## Trypanosoma brucei Tb927.1.180 (retrotransposon hot spot protein 1 (RHS1), putative)

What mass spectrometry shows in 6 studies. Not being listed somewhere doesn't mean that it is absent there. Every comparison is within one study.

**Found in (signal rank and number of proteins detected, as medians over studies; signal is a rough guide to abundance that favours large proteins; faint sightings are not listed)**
• bloodstream-form parasites (Trypanosoma brucei brucei with Mus musculus) [rank 330 of 5300 (1 study)]
• cultured cells [rank 360 of 3600 (4 studies, 280 to 510)]
• bloodstream form [rank 530 of 3900 (1 study)]